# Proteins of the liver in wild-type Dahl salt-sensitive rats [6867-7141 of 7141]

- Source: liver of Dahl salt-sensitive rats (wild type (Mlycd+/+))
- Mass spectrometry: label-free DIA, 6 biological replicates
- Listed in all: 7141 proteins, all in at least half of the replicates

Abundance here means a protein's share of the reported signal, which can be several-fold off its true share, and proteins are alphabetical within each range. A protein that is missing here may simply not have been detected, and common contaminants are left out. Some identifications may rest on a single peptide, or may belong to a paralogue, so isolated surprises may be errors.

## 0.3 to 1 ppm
- A0A8I5Y7P7
- A0A8I6ANV8
- A0A8I6GK92
- Abcd2 (ATP-binding cassette sub-family D member 2)
- Ablim2 (Actin-binding LIM protein 2)
- Adcy9 (Adenylate cyclase type 9)
- Afg2a (AFG2 AAA ATPase homolog A)
- Akap11 (A-kinase anchor protein 11)
- Akap12 (A-kinase anchor protein 12)
- Alas1 (5-aminolevulinate synthase, non-specific, mitochondrial)
- Alox15 (Polyunsaturated fatty acid lipoxygenase ALOX15)
- Als2cl (ALS2 C-terminal-like protein)
- Ank2 (Ankyrin 2)
- Arg2 (Arginase-2, mitochondrial)
- Asap3 (ArfGAP with SH3 domain, ankyrin repeat and PH domain 3)
- Atrx (Transcriptional regulator ATRX)
- Axin1 (Axin-1)
- B2RYE9
- B4F7B6
- Bmp8a (3-oxoacid CoA transferase 2A)
- Brd8 (Bromodomain-containing protein 8)
- C1rl (Complement C1r subcomponent-like protein)
- Camsap2 (Calmodulin-regulated spectrin-associated protein 2)
- Ccdc102a (Coiled-coil domain-containing protein 102A)
- Ccdc88b (Coiled-coil domain-containing protein 88B)
- Ccndbp1 (Cyclin-D1-binding protein 1)
- Cdc27 (Cell division cycle protein 27 homolog)
- Chchd7 (Coiled-coil-helix-coiled-coil-helix domain-containing protein 7)
- Cnksr3/Cnksr2 (Connector enhancer of kinase suppressor of ras 3)
- Cnst (Consortin, connexin sorting protein)
- Crlf2 (Cytokine receptor-like factor 2)
- Cul9 (Cullin-9)
- Dab2ip (Disabled homolog 2-interacting protein)
- Dcbld1 (Discoidin, CUB and LCCL domain containing 1)
- Ddx51 (ATP-dependent RNA helicase)
- Dnmt3a (DNA (cytosine-5)-methyltransferase 3A)
- Dok1 (Docking protein 1)
- Dop1b (DOP1 leucine zipper like protein B)
- Drosha (Ribonuclease 3)
- Edar (Tumor necrosis factor receptor superfamily member EDAR)
- Eno2 (Gamma-enolase)
- Eogt (EGF domain-specific O-linked N-acetylglucosamine transferase)
- Evi5l (Ecotropic viral integration site 5-like)
- F1M2M6
- F7EQF3
- F7F1M3
- Fam171a2 (Family with sequence similarity 171, member A2)
- Fastkd1 (FAST kinase domains 1)
- Fer (Tyrosine-protein kinase Fer)
- Filip1l (Filamin A interacting protein 1-like)
- Fuom (Fucose mutarotase)
- Gabarap/Gabarapl1 (Gamma-aminobutyric acid receptor-associated protein)
- Gabpb1 (GA binding protein transcription factor, beta subunit 1-like)
- Galc (Galactocerebrosidase)
- Gapdh-ps1 (Glyceraldehyde-3-phosphate dehydrogenase, pseudogene 1)
- Gnb5 (Guanine nucleotide-binding protein subunit beta-5)
- Gorab (RAB6-interacting golgin)
- Gp5 (Platelet glycoprotein V)
- Gpr162 (G protein-coupled receptor 162)
- Gpsm2 (G-protein signaling modulator 2)
- Gpsm3 (G-protein-signaling modulator 3)
- Gpx8 (Glutathione peroxidase)
- Gucy1b2 (Guanylate cyclase soluble subunit beta-2)
- Habp2 (Factor VII-activating protease)
- Hspbap1 (HSPB1-associated protein 1)
- Irak3 (Interleukin-1 receptor-associated kinase 3)
- Irf5 (Interferon regulatory factor 5)
- Kctd18 (Potassium channel tetramerization domain containing 18)
- Klhdc3 (Kelch domain-containing protein 3)
- Kmt2c ([histone H3]-lysine(4) N-methyltransferase)
- LOC134479940 (Mitochondrial elongation factor 1)
- Lpar6 (Lysophosphatidic acid receptor 6)
- Lpl (Lipoprotein lipase)
- Lrrc58 (Leucine rich repeat containing 58)
- Lxn (Latexin)
- Maco1 (Macoilin)
- Madd (MAP kinase-activating death domain protein)
- Manbal (Mannosidase beta like)
- Map4k2 (Mitogen-activated protein kinase kinase kinase kinase)
- Mcmbp (Mini-chromosome maintenance complex-binding protein)
- Mfap3 (Microfibril-associated glycoprotein 3)
- Mfsd4b1 (Major facilitator superfamily domain containing 4B2 like 1)
- Mgrn1 (E3 ubiquitin-protein ligase MGRN1)
- Mrtfa (Myocardin related transcription factor A)
- N6amt1 (Methyltransferase HEMK2)
- Naf1 (H/ACA ribonucleoprotein complex non-core subunit NAF1)
- Nfxl1 (Nuclear transcription factor, X-box binding-like 1)
- Nme7 (Nucleoside diphosphate kinase homolog 7)
- Nod1 (Nucleotide-binding oligomerization domain-containing protein 1)
- Npc2 (NPC intracellular cholesterol transporter 2)
- Ogdhl (2-oxoglutarate dehydrogenase-like, mitochondrial)
- Otud7b (ubiquitinyl hydrolase 1)
- P2rx7 (P2X purinoceptor 7)
- Pcsk6 (Proprotein convertase subtilisin/kexin type 6)
- Pde8a (Phosphodiesterase)
- Pdrg1 (p53 and DNA damage-regulated protein 1)
- Pdss1 (All trans-polyprenyl-diphosphate synthase PDSS1)
- Plekha1 (Pleckstrin homology domain containing A1)
- Pms1 (PMS1 homolog 1, mismatch repair system component)
- Polr1a (DNA-directed RNA polymerase I subunit RPA1)
- Polr1b (DNA-directed RNA polymerase I subunit RPA2)
- Ppp1r9a (Neurabin-1)
- Prkce (Protein kinase C epsilon type)
- Pth1r (Parathyroid hormone/parathyroid hormone-related peptide receptor)
- Q5RJT0 (Ashwin)
- Rab36 (RAB36, member RAS oncogene family)
- Rac1 (Ras-related C3 botulinum toxin substrate 1)
- Rassf7 (Ras association domain-containing protein 7)
- Rbm38 (RNA-binding protein 38)
- Repin1 (DNA-binding protein REPIN1)
- Romo1 (Reactive oxygen species modulator 1)
- S100a11 (Protein S100-A11)
- Samd9 (Sterile alpha motif domain containing 9)
- Slc37a3 (Sugar phosphate exchanger 3)
- Slfn1 (Schlafen family member 1)
- Smim13 (Small integral membrane protein 13)
- Smim15 (Small integral membrane protein 15)
- Smurf2 (HECT-type E3 ubiquitin transferase)
- Snx11 (Sorting nexin 11)
- Spp1 (Osteopontin)
- Surf2 (Surfeit 2)
- Suz12 (SUZ12 polycomb repressive complex 2 subunit)
- Taf12 (Transcription initiation factor TFIID subunit 12)
- Tafazzin (Tafazzin family protein)
- Tdrd1 (Tudor domain containing 1)
- Tdrp (Testis development-related protein)
- Telo2 (Telomere length regulation protein TEL2 homolog)
- Tgfbr3 (Transforming growth factor beta receptor type 3)
- Tie1 (Tyrosine-protein kinase receptor Tie-1)
- Tigd4 (Tigger transposable element derived 4)
- Tmco4 (Transmembrane and coiled-coil domain-containing protein 4)
- Traf3ip2 (Traf3 interacting protein 2)
- Ttf1 (Transcription termination factor 1)
- Tubgcp5 (Gamma-tubulin complex component)
- Txnip (Thioredoxin-interacting protein)
- Ugt1a3 (UDP-glucuronosyltransferase 1A3)
- Wasf3 (Wiskott-Aldrich syndrome protein family member)
- Wdhd1 (WD repeat and HMG-box DNA-binding protein 1)
- Wdsub1 (WD repeat, SAM and U-box domain-containing protein 1)
- Wnt8b (Protein Wnt)
- Zbtb11 (Zinc finger and BTB domain-containing protein 11)
- Zbtb18 (Zinc finger and BTB domain-containing protein 18)
- Zeb1 (Zinc finger E-box-binding homeobox 1)
- Zfp280d (Zinc finger protein 280D)
- Zfp91 (E3 ubiquitin-protein ligase ZFP91)
- Zfyve9 (Zinc finger FYVE domain-containing protein)
- Zrsr2-ps1 (Zinc finger (CCCH type), RNA binding motif and serine/arginine rich 1)

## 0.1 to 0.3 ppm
- A0A8I5ZYG7
- A0A8I6G2U9
- A0JPQ7 (Uncharacterized protein C19orf47 homolog)
- Abcc1 (Multidrug resistance-associated protein 1)
- Actr5 (Actin-related protein 5)
- Adissp (Adipose-secreted signaling protein)
- Alkbh8 (AlkB homolog 8, tRNA methyltransferase)
- Apobec1 (C->U-editing enzyme APOBEC-1)
- Arhgap4 (Rho GTPase activating protein 4)
- Atf6 (Cyclic AMP-dependent transcription factor ATF-6 alpha)
- B2RYV0
- B2RZ68
- B5DF66
- Bptf (Bromodomain PHD finger transcription factor)
- Brd9 (Bromodomain-containing protein 9)
- Carmil1 (Capping protein regulator and myosin 1 linker 1)
- Cbll1 (E3 ubiquitin-protein ligase Hakai)
- Cdk7 (Cyclin-dependent kinase 7)
- Chd7 (Chromodomain-helicase-DNA-binding protein 7)
- Cul7 (Cullin-7)
- Ddx55 (ATP-dependent RNA helicase)
- Dedd (Death effector domain-containing protein)
- ENSRNOG00000068499 (Ig-like domain-containing protein)
- Eral1 (GTPase Era, mitochondrial)
- Fam171a1 (Family with sequence similarity 171, member A1)
- Fam8a1 (Family with sequence similarity 8, member A1)
- H2bc1 (Histone H2B type 1-A)
- Hltf (Helicase-like transcription factor)
- Kctd3 (Potassium channel tetramerization domain containing 3)
- Klhl26 (Kelch-like family member 26)
- Klhl7 (Kelch-like protein 7)
- Kmt2a (Histone-lysine N-methyltransferase)
- Limch1 (LIM and calponin homology domains 1)
- Lpin2 (phosphatidate phosphatase)
- Lrrd1 (Leucine-rich repeat and death domain-containing protein 1)
- Man2a2 (Alpha-mannosidase)
- Mterf2 (Transcription termination factor 2, mitochondrial)
- Myl6bl1 (Myosin light chain 6B like 1)
- Nacc1 (Nucleus accumbens-associated protein 1)
- Napepld (N-acyl-phosphatidylethanolamine-hydrolyzing phospholipase D)
- Nlrp1a (NACHT, LRR and PYD domains-containing protein 1a allele 1)
- Pcnt (Pericentrin)
- Pex19 (Peroxisomal biogenesis factor 19)
- Plp2 (Proteolipid protein 2)
- Poli (DNA polymerase iota)
- Q9JMB3
- Qrsl1 (Glutamyl-tRNA(Gln) amidotransferase subunit A, mitochondrial)
- Rad54l2 (RAD54 like 2)
- Retreg1 (Reticulophagy regulator 1)
- Rfx5 (Regulatory factor X5)
- Rnf169 (RING-type E3 ubiquitin transferase)
- Rpl35l1 (Large ribosomal subunit protein uL29)
- Runx1t1 (RUNX1 partner transcriptional co-repressor 1)
- Sall1 (Sal-like protein 1)
- Samd1 (Sterile alpha motif domain containing 1)
- Scaper (S-phase cyclin A-associated protein in the ER)
- Scarf2 (Scavenger receptor class F, member 2)
- Sdhaf1 (Succinate dehydrogenase assembly factor 1, mitochondrial)
- Sdr39u1 (Short chain dehydrogenase/reductase family 39U, member 1)
- Setd1a ([histone H3]-lysine(4) N-methyltransferase)
- Setx (Senataxin)
- Slc44a2 (Choline transporter-like protein 2)
- Slc45a4 (Solute carrier family 45 member 4)
- Slc7a4 (Solute carrier family 7, member 4)
- Smc2 (Structural maintenance of chromosomes protein)
- Spata13 (Spermatogenesis associated 13)
- Spats2 (Spermatogenesis associated, serine-rich 2)
- Taf6l (TAF6-like RNA polymerase II p300/CBP-associated factor-associated factor 65 kDa subunit 6L)
- Trmt1l (tRNA (guanine(27)-N(2))-dimethyltransferase)
- Yipf6 (Protein YIPF6)
- Zc3h6 (Zinc finger CCCH type containing 6)
- Zfand6 (AN1-type zinc finger protein 6)
- Zfp217 (Zinc finger protein 217)
- Znhit6 (Zinc finger, HIT-type containing 6)

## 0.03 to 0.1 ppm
- A0A8I6AP48
- Arl6ip1 (ADP-ribosylation factor like GTPase 6 interacting protein 1)
- Atg13 (Autophagy-related protein 13)
- Atg4d (Cysteine protease)
- Atp8b1 (Phospholipid-transporting ATPase IC)
- B2GUV9
- Bpifb9 (Vomeromodulin)
- Ccdc97 (Coiled-coil domain containing 97)
- Cntfr (Ciliary neurotrophic factor receptor subunit alpha)
- Crb3 (Crumbs cell polarity complex component 3)
- Ctsg (Cathepsin G)
- Cuedc1 (CUE domain containing 1)
- Cyfip2 (Cytoplasmic FMR1-interacting protein)
- D3ZDE9
- Fgd3 (FYVE, RhoGEF and PH domain containing 3)
- Gabpb2 (GA binding protein transcription factor subunit beta 2)
- Kdm1b ([histone-H3]-N(6),N(6)-dimethyl-L-lysine(4) FAD-dependent demethylase)
- Kics2 (KICSTOR subunit 2)
- Lca5l (Lebercilin-like protein)
- Lrig2 (Leucine-rich repeats and immunoglobulin-like domains protein 2)
- Lrp4 (Low-density lipoprotein receptor-related protein 4)
- Marchf8 (RING-type E3 ubiquitin transferase)
- Ngrn (Neugrin)
- Polr3a (DNA-directed RNA polymerase subunit)
- Prkn (E3 ubiquitin-protein ligase parkin)
- Recql5 (ATP-dependent DNA helicase Q5)
- Reep5 (Receptor expression-enhancing protein 5)
- Rnf138 (E3 ubiquitin-protein ligase RNF138)
- Srp19 (Signal recognition particle 19 kDa protein)
- St3gal5 (Lactosylceramide alpha-2,3-sialyltransferase)
- Tbc1d25 (TBC1 domain family, member 25)
- Tef (Thyrotroph embryonic factor)
- Tfdp2 (Transcription factor)
- Tmtc4 (Protein O-mannosyl-transferase TMTC4)
- Zscan22 (Zinc finger and SCAN domain containing 22)

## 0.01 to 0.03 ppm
- C9h2orf88 (Small membrane A-kinase anchor protein)
- Cox18 (Cytochrome c oxidase assembly factor COX18)
- Dnaaf2 (Protein kintoun)
- Naip5 (NLR family, apoptosis inhibitory protein 5)
- Tesk1 (Dual specificity testis-specific protein kinase 1)

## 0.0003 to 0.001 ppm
- Abl2 (Tyrosine-protein kinase)
- Adrm1 (Proteasomal ubiquitin receptor ADRM1)
- Cdc42bpg (non-specific serine/threonine protein kinase)
- Cmss1 (Protein CMSS1)
- Dcp2 (m7GpppN-mRNA hydrolase)
- ENSRNOG00000066981 (Uncharacterized protein)
- Entpd7 (Ectonucleoside triphosphate diphosphohydrolase 7)
- Mef2a (Myocyte-specific enhancer factor 2A)
- Mroh2b (Maestro heat-like repeat family member 2B)
- Q3ZCQ0 (Required for drug-induced death protein 1)
- Rpl26-ps9 (Ribosomal protein L26, pseudogene 2)
- Slc12a4 (Solute carrier family 12 member 4)
- Tmem131l (Transmembrane protein 131-like)
- Ttc21b (Tetratricopeptide repeat domain 21B)